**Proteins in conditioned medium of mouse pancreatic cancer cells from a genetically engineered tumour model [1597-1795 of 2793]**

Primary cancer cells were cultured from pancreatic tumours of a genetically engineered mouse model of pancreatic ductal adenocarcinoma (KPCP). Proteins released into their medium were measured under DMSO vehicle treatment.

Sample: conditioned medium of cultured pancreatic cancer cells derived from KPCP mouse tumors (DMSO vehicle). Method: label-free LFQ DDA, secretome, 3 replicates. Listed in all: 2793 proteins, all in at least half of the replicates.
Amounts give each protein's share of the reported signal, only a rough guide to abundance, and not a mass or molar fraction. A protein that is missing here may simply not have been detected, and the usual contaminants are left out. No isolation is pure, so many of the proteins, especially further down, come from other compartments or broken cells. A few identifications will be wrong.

rank,gene,amount (ppm),detected_in,usual_location
1597,Ykt6,34,3/3,cytoplasm and cytosol
1598,Cstf1,34,3/3,nucleus
1599,Ipo11,34,3/3,cytoplasm and nucleus
1600,Rpl11,34,3/3,nucleus and nucleolus
1601,Fnta,34,3/3,
1602,Snx6,34,3/3,early endosome membrane and cytoplasmic vesicle
1603,Ptk2,34,3/3,cell junction and focal adhesion
1604,Trmt112,34,3/3,nucleus and nucleoplasm
1605,Ufd1,33,3/3,nucleus and cytoplasm
1606,Idua,33,3/3,lysosome
1607,Get3,33,3/3,cytoplasm and endoplasmic reticulum
1608,Mcm5,33,3/3,nucleus and chromosome
1609,Dnaja1,33,3/3,membrane and cytoplasm
1610,Hsbp1,33,3/3,nucleus
1611,Mapk3,33,3/3,cytoplasm and nucleus
1612,C4b,33,3/3,secreted and cell surface
1613,Naa20,33,3/3,cytoplasm and nucleus
1614,Akr1c19,33,3/3,
1615,Gorasp2,33,3/3,Golgi and endoplasmic reticulum
1616,Bmp2,33,3/3,secreted
1617,Clip1,33,3/3,cytoplasm and cytoskeleton
1618,Rwdd1,33,3/3,
1619,Mmp11,32,3/3,secreted and extracellular space
1620,Rps27,32,3/3,cytoplasm and nucleus
1621,Sod2,32,3/3,mitochondrion
1622,Lypla2,32,3/3,cytoplasm
1623,Wdr82,32,3/3,nucleus and chromosome
1624,Col11a1,32,3/3,secreted and extracellular space
1625,Larp1,32,3/3,cytoplasm and cytoplasmic granule
1626,Rbpj,32,3/3,nucleus and cytoplasm
1627,Cxcl5,32,3/3,secreted
1628,H1-0,32,3/3,nucleus and chromosome
1629,Mlkl,32,3/3,cytoplasm and cell membrane
1630,Tnfrsf21,32,3/3,cell membrane
1631,Crybg1,32,3/3,
1632,Gemin5,32,3/3,nucleus and nucleoplasm
1633,Dr1,32,3/3,nucleus
1634,Adss1,32,3/3,cytoplasm and membrane
1635,Impa2,31,3/3,cytoplasm
1636,Dynlrb1,31,3/3,cytoplasm and cytoskeleton
1637,Gnptg,31,3/3,secreted and Golgi
1638,Ptgr2,31,3/3,cytoplasm
1639,Fam20b,31,3/3,Golgi
1640,Pcyt2,31,3/3,
1641,U2surp,31,3/3,nucleus
1642,Snrpa1,31,3/3,nucleus
1643,Golga4,31,3/3,cytoplasm and Golgi
1644,Ndrg2,31,3/3,cytoplasm and perinuclear region
1645,Nup214,31,3/3,nucleus and nuclear pore complex
1646,Dnajc13,31,3/3,
1647,Cat,31,3/3,peroxisome
1648,Cxcl3,31,3/3,secreted
1649,Acot9/Acot10,31,3/3,mitochondrion
1650,Arfip1,31,3/3,Golgi
1651,Ndst1,31,3/3,Golgi
1652,Cdkn2b,31,3/3,
1653,Phf5a,31,3/3,nucleus
1654,Lipa,31,3/3,lysosome
1655,Pfkm,31,3/3,cytoplasm and cell projection
1656,Kpna6,31,3/3,cytoplasm
1657,Smap,30,3/3,
1658,Nhlrc2,30,3/3,cytoplasm and cytosol
1659,Ube2z,30,3/3,cytoplasm and nucleus
1660,Palmd,30,3/3,cytoplasm and cell projection
1661,Trim16,30,3/3,cytoplasm
1662,Srsf11,30,3/3,
1663,Ppih,30,3/3,nucleus and cytoplasm
1664,Eps15l1,30,3/3,cell membrane and nucleus
1665,Ciao1,30,3/3,cytoplasm
1666,Cnot1,30,3/3,cytoplasm and p-body
1667,Metap1,30,3/3,cytoplasm
1668,Gtf2f1,30,3/3,nucleus
1669,Larp7,30,3/3,nucleus and nucleoplasm
1670,Dbr1,30,3/3,nucleus
1671,Parvb,30,3/3,cell junction and focal adhesion
1672,Baiap2,30,3/3,cytoplasm and membrane
1673,Snu13,30,3/3,nucleus and nucleolus
1674,Ehd4,30,3/3,early endosome membrane and recycling endosome membrane
1675,Casp6,30,3/3,cytoplasm and nucleus
1676,Ppie,30,3/3,nucleus
1677,Dync1li2,30,3/3,cytoplasm and cytoskeleton
1678,Pfdn4,30,2/3,
1679,Samd9l,30,3/3,early endosome and mitochondrion
1680,Copg2,30,3/3,cytoplasm and cytosol
1681,Nt5c3a,29,3/3,cytoplasm
1682,Ddx46,29,3/3,nucleus and cajal body
1683,Gsta1/Gsta2,29,3/3,
1684,Ifi47,29,3/3,
1685,Wnk1,29,3/3,cytoplasm and nucleus
1686,Nptxr,29,3/3,membrane
1687,Polr2g,29,3/3,nucleus
1688,Dera,29,3/3,cytoplasm and cytoplasmic granule
1689,Ago3,29,3/3,cytoplasm and p-body
1690,Mcmbp,29,3/3,nucleus
1691,Cks1b,29,3/3,
1692,Ctbp1,28,3/3,cytoplasm and nucleus
1693,Ube2h,28,3/3,
1694,Dcbld2,28,3/3,membrane
1695,Iah1,28,3/3,
1696,Ublcp1,28,3/3,nucleus
1697,Agfg1,28,3/3,nucleus and cytoplasmic vesicle
1698,Acp5,28,3/3,lysosome
1699,Stard10,28,3/3,cell projection and cilium
1700,Ppme1,28,3/3,
1701,Ppm1b,28,3/3,cytoplasm and cytosol
1702,Stx7,28,3/3,early endosome membrane
1703,Chm,28,3/3,cytoplasm and cytosol
1704,Nsun2,28,3/3,nucleus and nucleolus
1705,Get4,28,3/3,cytoplasm and cytosol
1706,Areg,28,3/3,membrane
1707,Pin1,28,3/3,nucleus and cytoplasm
1708,Sub1,28,3/3,nucleus
1709,Vta1,28,3/3,cytoplasm and endosome membrane
1710,Rpl23a,27,3/3,cytoplasm and nucleus
1711,Strn3,27,3/3,cytoplasm and membrane
1712,Cd81,27,3/3,cell membrane and basolateral cell membrane
1713,Gmppb,27,3/3,cytoplasm
1714,Srsf5,27,3/3,nucleus
1715,Znrd2,27,3/3,cytoplasm
1716,Rpl24,27,3/3,cytoplasm
1717,Rpl22,27,3/3,cytoplasm
1718,Csrp2,27,3/3,nucleus
1719,Paox,27,3/3,peroxisome and cytoplasm
1720,Denr,27,3/3,cytoplasm
1721,Vapb,27,3/3,endoplasmic reticulum
1722,Racgap1,27,3/3,nucleus and cytoplasm
1723,Dcaf8,27,3/3,nucleus and cytoplasm
1724,Sh3glb1,27,3/3,cytoplasm and Golgi
1725,Lig1,27,3/3,nucleus
1726,Bcl2l13,27,3/3,mitochondrion
1727,Copz1,27,3/3,cytoplasm and Golgi
1728,Mmp14,27,3/3,cell membrane and melanosome
1729,Mki67,26,3/3,chromosome and nucleus
1730,Atp6v1c1,26,3/3,cytoplasmic vesicle and secretory vesicle
1731,Lpl,26,3/3,cell membrane and secreted
1732,Cdc73,26,3/3,nucleus
1733,Bmp4,26,3/3,secreted and extracellular space
1734,Cep170,26,3/3,cytoplasm and cytoskeleton
1735,Coro7,26,3/3,Golgi and cytoplasmic vesicle
1736,Jag1,26,3/3,membrane and cell membrane
1737,Acaa2,26,3/3,mitochondrion
1738,Plbd2,26,3/3,lysosome
1739,Hs6st2,26,3/3,membrane
1740,Mat2b,26,3/3,
1741,Mitd1,26,3/3,late endosome membrane and midbody
1742,Mtdh,25,3/3,endoplasmic reticulum and nucleus
1743,Myh14,25,3/3,
1744,Nop2,25,3/3,nucleus and nucleolus
1745,Tspan8,25,3/3,cell membrane
1746,Nhlrc3,25,3/3,
1747,Hat1,25,3/3,nucleus and mitochondrion
1748,Canx,25,3/3,endoplasmic reticulum and mitochondrion
1749,Mta2,25,3/3,nucleus
1750,Gatd3,25,3/3,mitochondrion
1751,Hdgfl2,25,3/3,cytoplasm and nucleus
1752,Ap3d1,25,3/3,cytoplasm and Golgi
1753,Mgat1,25,3/3,Golgi and cytoplasm
1754,Pabpn1,25,3/3,cytoplasm and nucleus
1755,Srsf10,25,3/3,nucleus
1756,Arsb,25,3/3,lysosome and cell surface
1757,Metrn,25,3/3,secreted
1758,Prpf38b,25,3/3,nucleus
1759,Aamp,25,3/3,
1760,Klc1,25,3/3,cell projection and growth cone
1761,Prkar2b,25,3/3,cytoplasm and cell membrane
1762,Sf3b6,25,3/3,nucleus
1763,Ythdf1,25,3/3,cytoplasm and p-body
1764,Galc,25,3/3,lysosome
1765,Dnajc9,25,3/3,nucleus and cytoplasm
1766,Scyl2,24,3/3,cytoplasmic vesicle and clathrin-coated vesicle
1767,Ppp1r18,24,3/3,cytoplasm and cytoskeleton
1768,Chchd4,24,3/3,mitochondrion
1769,Ctso,24,3/3,lysosome
1770,Gnpda2,24,3/3,cytoplasm
1771,Cbx1,24,3/3,nucleus
1772,Vac14,24,3/3,endosome membrane and microsome membrane
1773,Cops7b,24,3/3,cytoplasm and nucleus
1774,Ccar1,24,3/3,cytoplasm and perinuclear region
1775,Nectin2,24,3/3,cell membrane
1776,Txndc12,24,3/3,endoplasmic reticulum
1777,Scfd1,24,3/3,cytoplasm and endoplasmic reticulum
1778,Bag1,24,3/3,nucleus and cytoplasm
1779,Atp5if1,24,3/3,mitochondrion
1780,Dcun1d1,24,3/3,nucleus and cytoplasm
1781,Washc2,24,3/3,early endosome membrane and cell membrane
1782,Cks2,24,3/3,
1783,Ddx23,24,3/3,
1784,Hs6st1,24,3/3,membrane
1785,Snrpf,24,3/3,cytoplasm and cytosol
1786,Nudt9,24,3/3,mitochondrion
1787,Nptn,24,3/3,cell membrane and postsynaptic density
1788,Prnp,24,3/3,cell membrane and Golgi
1789,Bsg,24,3/3,cell membrane and photoreceptor inner segment
1790,Ptgds,24,2/3,rough endoplasmic reticulum and nucleus
1791,Man1b1,24,3/3,endoplasmic reticulum
1792,Gyg1,24,3/3,cytoplasm and nucleus
1793,Pdgfb,24,3/3,secreted
1794,Creld2,24,3/3,endoplasmic reticulum
1795,Smc2,24,3/3,nucleus and cytoplasm